Macaca mulatta FAT atypical cadherin 4 (FAT4)

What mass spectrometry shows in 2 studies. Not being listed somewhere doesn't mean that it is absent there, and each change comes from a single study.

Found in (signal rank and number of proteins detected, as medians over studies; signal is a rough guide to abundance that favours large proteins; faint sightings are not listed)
carotid artery [no. 2200 of 4500 (1 study)]

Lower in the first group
albumin-depleted amniotic fluid from pregnant rhesus macaques; gestation day 110 vs day 85: 1.5-fold (n=7)
albumin-depleted amniotic fluid from pregnant rhesus macaques; gestation day 135 vs day 85: 1.5-fold (n=7)